== rpsO (Small ribosomal subunit protein uS15), Bacteroides thetaiotaomicron ==

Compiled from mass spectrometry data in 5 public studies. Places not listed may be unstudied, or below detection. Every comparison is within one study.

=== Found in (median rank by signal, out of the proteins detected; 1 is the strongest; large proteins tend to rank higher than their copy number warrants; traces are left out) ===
* cultured cells (Bacteroides thetaiotaomicron with Agathobacter rectalis) [no. 110 of 2000 (1 study)]
* cultured cells [no. 150 of 1900 (4 studies, 36 to 460)]

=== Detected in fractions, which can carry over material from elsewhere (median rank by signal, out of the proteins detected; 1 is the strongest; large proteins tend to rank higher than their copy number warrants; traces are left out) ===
* cultured cells, membranes [no. 150 of 3200 (1 study)]

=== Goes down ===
* egg-white protein vs glucose as sole carbon source — Bacteroides thetaiotaomicron VPI-5482 cultures in minimal medium — 1.7-fold (n=3)
* mucin vs glucose as sole carbon source — Bacteroides thetaiotaomicron VPI-5482 cultures in minimal medium — 1.6-fold (n=3)
* rokA deletion in ppGpp0 background vs ppGpp0 alone — whole cells of Bacteroides thetaiotaomicron VPI-5482 — 1.7-fold (n=6)